**groEL, Chaperonin GroEL, Akkermansia muciniphila [B2UKV8]**

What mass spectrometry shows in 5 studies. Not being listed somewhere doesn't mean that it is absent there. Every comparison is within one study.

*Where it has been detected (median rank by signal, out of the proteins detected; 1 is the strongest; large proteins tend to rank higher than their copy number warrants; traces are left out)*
• cultured cells — rank 8 of 710 (3 studies, 5 to 56)
• feces (Mus musculus with Bacteroides caecimuris with Akkermansia muciniphila) — rank 220 of 3900 (1 study)

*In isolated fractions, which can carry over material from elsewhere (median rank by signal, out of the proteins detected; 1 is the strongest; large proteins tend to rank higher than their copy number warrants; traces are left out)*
• cultured cells, extracellular vesicles — rank 20 of 1200 (1 study)
• cultured cells, EV-free supernatant — rank 20 of 1000 (1 study)